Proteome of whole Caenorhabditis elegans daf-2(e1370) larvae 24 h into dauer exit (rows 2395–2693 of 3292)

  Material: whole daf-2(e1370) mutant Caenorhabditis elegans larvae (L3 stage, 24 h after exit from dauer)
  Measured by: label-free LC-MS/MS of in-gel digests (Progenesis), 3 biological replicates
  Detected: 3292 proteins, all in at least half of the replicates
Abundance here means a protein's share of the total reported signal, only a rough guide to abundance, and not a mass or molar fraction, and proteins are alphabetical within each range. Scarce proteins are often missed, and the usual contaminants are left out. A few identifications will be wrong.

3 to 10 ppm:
gene name,protein
aagr-1,Acid Alpha Glucosidase Relate
acl-1,Putative 1-acyl-sn-glycerol-3-phosphate acyltransferase acl-1
acl-2,ACyLtransferase-like
afmd-2,Alpha/beta hydrolase fold-3 domain-containing protein
aly-2,Ref/ALY RNA export adaptor family
ant-1.2,Adenine Nucleotide Translocator
aps-1,"AdaPtin, Small chain (Clathrin associated complex)"
arf-6,ADP-Ribosylation Factor related
arx-3,ARp2/3 compleX component
atgp-2,Amino acid Transporter GlycoProtein subunit
B0205.8,TFG domain-containing protein
B0495.5,Uncharacterized protein B0495.5
bag-1,BAG family molecular chaperone regulator 1
brp-1,Bypass of Response to Pheromone in yeast
C01B4.6,Aldose 1-epimerase
C01G10.7,"Citramalyl-CoA lyase, mitochondrial"
C16C10.8,Uncharacterized protein C16C10.8
C24D10.6,CHCH domain-containing protein
C24G6.8,Probable peptidyl-tRNA hydrolase 2
C27F2.9,JmjC domain-containing protein
C29E4.10,Putative galactocerebrosidase
C29F3.7,CUB-like domain-containing protein
C30H6.8,protein-disulfide reductase
C31H5.6,BAAT/acyl-CoA thioester hydrolase protein
C34C6.4,Glucose-methanol-choline oxidoreductase N-terminal domain-containing protein
C35D10.1,ER membrane protein complex subunit 7 homolog
C37H5.5,Nucleolar complex protein 3 homolog
C39E9.8,DUF19 domain-containing protein
C42D4.1,SXP/RAL-2 family protein Ani s 5-like cation-binding domain-containing protein
C42D4.18,Uncharacterized protein
C47B2.9,RNA-binding S4 domain-containing protein
C50F4.1,CHK kinase-like domain-containing protein
C55A6.4,"DeHydrogenases, Short chain"
CD4.3,Small ribosomal subunit protein uS10 domain-containing protein
CELE_D2030.2,"ATP-dependent Clp protease ATP-binding subunit clpX-like, mitochondrial"
CELE_D2030.3,Fanconi anemia group I protein
CELE_D2045.8,BTB domain-containing protein
CELE_E01A2.5,Diphthine--ammonia ligase
CELE_E04F6.8,Cuticle protein
CELE_F02E9.1,Vacuolar ATPase assembly protein VMA22
CELE_F12E12.3,Uncharacterized protein
CELE_F13G3.10,Nascent polypeptide-associated complex subunit alpha-like UBA domain-containing protein
CELE_F15E6.6,Xanthine dehydrogenase
CELE_F17B5.8,Fuz_longin_1 domain-containing protein
CELE_F20G2.3,CRAL-TRIO domain-containing protein
CELE_F21C10.9,N-acetyltransferase domain-containing protein
CELE_F22G12.4,ANK_REP_REGION domain-containing protein
CELE_F28B3.10,Chloride channel protein CLC-d
CELE_F28D9.4,Transmembrane protein 242
CELE_F28E10.1,Muscle M-line assembly protein unc-89
CELE_F28H1.4,MARVEL domain-containing protein
CELE_F35D11.5,Cytochrome c oxidase assembly factor 3
CELE_F35E12.6,CUB-like domain-containing protein
CELE_F35G12.7,Divalent-cation tolerance protein CutA
CELE_F37H8.3,HAD family phosphatase
CELE_F40F4.7,N-terminal methionine N(alpha)-acetyltransferase NatE
CELE_F40G9.17,26S proteasome non-ATPase regulatory subunit 10
CELE_F42A10.7,MD-2-related lipid-recognition domain-containing protein
CELE_F52C12.6,non-specific serine/threonine protein kinase
CELE_H03E18.1,Apple domain-containing protein
CELE_H14E04.2,Winged helix-turn-helix domain-containing protein
CELE_H19N07.3,MRG domain-containing protein
CELE_H23N18.5,Venom protein
CELE_K03B4.1,Seryl-tRNA synthetase
CELE_K07A12.1,Nulp1-pending protein
CELE_K07C11.7,Calcineurin-like phosphoesterase domain-containing protein
CELE_K08D8.6,CUB_2 domain-containing protein
CELE_M01E11.2,Beta-catenin-like protein 1 N-terminal domain-containing protein
CELE_R02F2.7,Myb-binding protein 1A-like protein
CELE_R04B5.6,Sorbitol dehydrogenase
CELE_R05D11.4,Probable ATP-dependent RNA helicase DDX52
CELE_R08E3.1,EGF-like domain-containing protein
CELE_R10H10.6,riboflavin kinase
CELE_R12C12.9,Lysosomal cobalamin transporter
CELE_T05E7.1,BAAT_C domain-containing protein
CELE_T05G5.5,Dephospho-CoA kinase 1
CELE_T05H4.10,Nucleolar pre-ribosomal-associated protein 1 C-terminal domain-containing protein
CELE_T06E6.1,WD repeat-containing protein 74
CELE_T10H10.2,Sulfhydryl oxidase
CELE_T11B7.5,Secreted protein
CELE_T15B12.1,Calponin-homology (CH) domain-containing protein
CELE_T19A5.1,TPR_REGION domain-containing protein
CELE_T21C9.6,Phosphoenolpyruvate synthase
CELE_T24C12.3,Carbohydrate kinase PfkB domain-containing protein
CELE_T28C6.7,Kinesin motor domain-containing protein
CELE_W02A11.1,tRNA (adenine(58)-N(1))-methyltransferase catalytic subunit TRMT61A
CELE_W03F9.10,PSP proline-rich domain-containing protein
CELE_Y104H12D.3,sphinganine-1-phosphate aldolase
CELE_Y105E8A.3,Proton-coupled zinc antiporter SLC30A5
CELE_Y110A2AR.3,NECAP PHear domain-containing protein
CELE_Y12A6A.1,TPM domain-containing protein
CELE_Y32H12A.2,THO complex subunit 5
CELE_Y37A1B.17,SH3 domain-containing GRB2-like protein
CELE_Y37E11AM.3,3-dehydrosphinganine reductase
CELE_Y54E10BR.4,RNA-binding protein NOB1
CELE_Y54G11A.7,Tetratricopeptide repeat protein 38
CELE_Y57A10A.27,Armadillo repeat-containing protein 4
CELE_Y61A9LA.10,Bms1-type G domain-containing protein
CELE_Y71G12B.25,MFS domain-containing protein
CELE_Y71H2AM.1,N(6)-L-threonylcarbamoyladenine synthase
CELE_Y71H2B.5,Aminotran_5 domain-containing protein
CELE_Y82E9BR.18,Nuclear export mediator factor NEMF
CELE_Y94H6A.5,RNA helicase
CELE_ZK1098.11,Protein NATD1
CELE_ZK154.1,Apple domain-containing protein
cey-2,C. Elegans Y-box
cid-1,Caffeine Induced Death (S. pombe Cid) homolog
ckb-4,Choline Kinase B
clec-67,C-type LECtin
clec-72,C-type LECtin
clik-2,Calponin-like protein clik-2
clk-1,"NADPH-dependent 3-demethoxyubiquinone 3-hydroxylase, mitochondrial"
cogc-5,Conserved Oligomeric Golgi (COG) Component
col-12,Cuticle collagen 12
col-154,COLlagen
col-180,COLlagen
coq-1,COenzyme Q (Ubiquinone) biosynthesis
cpd-1,CarboxyPeptidase D family
cpin-1,CyPIN (Guanine aminohydrolase) homolog
crld-1,Protein disulfide isomerase crld-1
crn-1,Flap endonuclease 1
ctr-9,RNA polymerase-associated protein CTR9
cyn-13,Peptidyl-prolyl cis-trans isomerase E
cyp-37a1,CYtochrome P450 family
daf-25,Dauer abnormal formation protein 25
dcp-66,Transcription factor dcp-66
dcr-1,Endoribonuclease dcr-1
ddx-23,DEAD boX helicase homolog
dhs-1,"DeHydrogenases, Short chain"
dhs-19,"DeHydrogenases, Short chain"
dnj-16,DNaJ domain (Prokaryotic heat shock protein)
dnj-30,DNaJ domain (Prokaryotic heat shock protein)
dod-18,Downstream Of DAF-16 (Regulated by DAF-16)
drd-5,Dietary restriction down regulated
drr-1,Dietary Restriction Response (WT but not eat-2 lifespan increased)
dyrb-1,DYnein light chain (RoadBlock type)
eak-7,Enhancer of AKt-1 null
efk-1,Eukaryotic elongation factor 2 kinase
ehs-1,Eps15 (Endocytosis protein) Homologous Sequence
eif-2Bgamma,Translation initiation factor eIF2B subunit gamma
elpc-3,Elongator complex protein 3
erd-2.1,ER lumen protein-retaining receptor erd-2.1
ero-1,Endoplasmic Reticulum Oxidase
exoc-7,EXOCyst component
exos-3,EXOSome (Multiexonuclease complex) component
exos-4.1,Putative exosome complex component RRP41
exos-9,EXOSome (Multiexonuclease complex) component
F13B12.4,Putative pyridoxal-phosphate dependent protein F13B12.4
F35C8.5,Cholesterol 25-hydroxylase-like protein
F52C9.3,Uncharacterized protein F52C9.3
F57B9.1,Putative pyridoxamine 5'-phosphate oxidase
faah-2,Fatty Acid Amide Hydrolase homolog
fcp-1,RNA polymerase II subunit A C-terminal domain phosphatase
fdps-1,Farnesyl DiPhosphate Synthetase
fln-2,FiLamiN (Actin binding protein) homolog
folt-2,Folate-like transporter 2
frg-1,Protein FRG1 homolog
gba-4,Putative glucosylceramidase 4
gex-2,Cytoplasmic FMR1-interacting protein homolog
glo-1,Gut granule LOss
golg-2,GOLGi associated coiled-coil protein homolog
gpx-7,Glutathione peroxidase
grd-10,GRounDhog (Hedgehog-like family)
grl-7,GRound-Like (Grd related)
gsa-1,"G protein, Subunit Alpha"
gst-29,Glutathione S-Transferase
gst-43,Glutathione S-Transferase
haf-3,HAlF transporter (PGP related)
hat-1,Histone AcetylTransferase
hil-5,Histone H1.5
his-40,Histone H3
hmt-1,Heavy metal tolerance factor 1
hsp-17,Heat Shock Protein
hum-5,"Heavy chain, Unconventional Myosin"
icln-1,ICLN (ICLn) ion channel homolog
ifa-1,Intermediate filament protein ifa-1
igdb-1,Ig-like and fibronectin type-III domain-containing protein 1
ilys-5,Invertebrate LYSozyme
inx-5,Innexin-5
isw-1,Chromatin-remodeling complex ATPase chain isw-1
jmjd-5,JuMonJi (Transcription factor) Domain protein
let-611,DNA-directed RNA polymerase III subunit RPC3
let-653,Protein let-653
lias-1,"Lipoyl synthase, mitochondrial"
lis-1,Lissencephaly-1 homolog
lpd-6,LiPid Depleted
lpin-1,LiPIN (Mammalian lipodystrophy associated) homolog
lsm-1,LSM Sm-like protein
lys-2,Lysozyme-like protein 2
lys-8,LYSozyme
M142.8,Protein-lysine N-methyltransferase M142.8
mac-1,Protein mac-1
mak-2,MAP kinase-activated protein kinase mak-2
mans-1,"alpha-1,2-Mannosidase"
mdt-9,Guanine nucleotide exchange factor MSS4
mec-17,Alpha-tubulin N-acetyltransferase 1
mfn-1,Mitoferrin
mop-25.2,MO25-like protein 2
mrck-1,Non-specific serine/threonine protein kinase
mrp-3,Uncharacterized protein
mrpl-11,Large ribosomal subunit protein uL11m
mrpl-18,Large ribosomal subunit protein uL18m
mrpl-20,"Mitochondrial Ribosomal Protein, Large"
mrpl-41,Large ribosomal subunit protein mL41
mrpl-54,"Mitochondrial Ribosomal Protein, Large"
mrpl-55,"Mitochondrial Ribosomal Protein, Large"
mrps-21,"Mitochondrial Ribosomal Protein, Small"
mrps-25,Small ribosomal subunit protein mS25
mtq-2,MethylTransferase modifying glutamine (Q)
nasp-1,Protein NASP homolog 1
ncam-1,NCAM (Neural cell adhesion molecule) homolog
nck-1,NCK (Non-Catalytic region of tyrosine Kinase) adaptor protein family
ndx-9,NuDiX family
nep-2,Neprilysin-2
nex-3,Annexin
nhl-2,NHL (Ring finger b-box coiled coil) domain containing
npp-16,Nuclear pore complex protein npp-16
npp-22,Nucleoporin ndc-1
npp-23,Nuclear Pore complex Protein
npp-5,Nuclear pore complex protein 5
npp-7,Nuclear Pore complex Protein
nstp-4,UDP-N-acetylglucosamine/UDP-N-acetylgalactosamine transporter nstp-4
nstp-5,Nucleotide Sugar TransPorter family
oac-46,O-ACyltransferase homolog
obr-4,Oxysterol-binding protein
ogt-1,O-linked GlcNAc Transferase
pat-2,Integrin alpha pat-2
patr-1,Protein PAT1 homolog 1
pdcd-2,PDCD (Mammalian ProgrammeD Cell Death protein) homolog
pdk-1,3-phosphoinositide-dependent protein kinase 1
pezo-1,Piezo-type mechanosensitive ion channel component 1
pfut-1,GDP-fucose protein O-fucosyltransferase 1
pid-3,Protein pid-3
pno-1,RNA-binding protein pno-1
pod-1,Coronin-7
pqn-24,Prion-like-(Q/N-rich)-domain-bearing protein
praf-3,Prenylated Rab Acceptor 1 domain Family
prg-1,Piwi-like protein
prmt-5,Protein arginine N-methyltransferase 5
prmt-7,Protein arginine N-methyltransferase 7
prx-12,Peroxisome assembly protein 12
ptr-4,PaTched Related family
puf-9,PUF (Pumilio/FBF) domain-containing
pxn-1,Peroxidasin homolog pxn-1
R09H10.3,Probable 5-hydroxyisourate hydrolase R09H10.3
rab-3,RAB family
rab-35,RAB family
rad-8,"Reticulon-4-interacting protein 1, mitochondrial"
rpc-1,DNA-directed RNA polymerase subunit
rsp-4,"Probable splicing factor, arginine/serine-rich 4"
sec-15,Exocyst complex component 6
sec-3,Exocyst complex component 1
set-30,SET (Trithorax/polycomb) domain containing
skat-1,Probable amino acid transporter skat-1
skr-4,SKp1 Related (Ubiquitin ligase complex component)
slc-36.2,SLC (SoLute Carrier) homolog
smgl-1,Neuroblastoma-amplified sequence
smrd-1,SWI/SNF-related matrix-associated actin-dependent regulator of chromatin subfamily A containing DEAD/H box 1 homolog
snap-29,Soluble NSF attachment protein 29
snb-2,SyNaptoBrevin related
sqt-1,Cuticle collagen sqt-1
srp-1,Serine or cysteine protease inhibitor
stc-1,STCH (Truncated HSP) family
stim-1,Stromal interaction molecule 1
swsn-7,SWI/SNF chromatin remodeling complex subunit swsn-7
T09A5.5,Uncharacterized protein T09A5.5
T19C3.2,Uncharacterized protein T19C3.2
T20B12.3,Uncharacterized protein T20B12.3
tbg-1,Tubulin gamma chain
tep-1,TEP (ThiolEster containing Protein)
tin-9.1,Mitochondrial import inner membrane translocase subunit Tim9
tric-1B.1,Trimeric intracellular cation channel type 1B.1
trpp-11,TRansport Protein Particle
trpp-8,TRansport Protein Particle
trr-1,Transcription-associated protein 1
trx-2,Thioredoxin
tsp-9,Tetraspanin
tsr-1,Transporter of SR proteins
ttr-27,TransThyretin-Related family domain
ttr-6,TransThyretin-Related family domain
ubh-1,Ubiquitin carboxyl-terminal hydrolase
ubr-1,E3 ubiquitin-protein ligase ubr-1
uda-1,Nucleoside-diphosphatase uda-1
ufbp-1,DDRGK domain-containing protein 1
ugt-48,Putative UDP-glucuronosyltransferase ugt-48
ugt-50,Putative UDP-glucuronosyltransferase ugt-50
unc-132,NadR/Ttd14 AAA domain-containing protein
unc-50,Protein unc-50
unc-85,Probable histone chaperone asf-1
usp-39,Ubiquitin Specific Protease
vacl-14,VAC (Yeast VACuole morphology)-Like
vha-6,V-type proton ATPase 116 kDa subunit a 3
vps-26,Related to yeast Vacuolar Protein Sorting factor
wdr-46,WD repeat-containing protein 46
Y39B6A.34,"COA8 family protein Y39B6A.34, mitochondrial"
yif-1,YIP1-Interacting Factor homolog
zig-1,Zwei Ig domain protein zig-1
ZK1128.1,"Protein arginine methyltransferase NDUFAF7 homolog, mitochondrial"
zwl-1,Protein zwilch homolog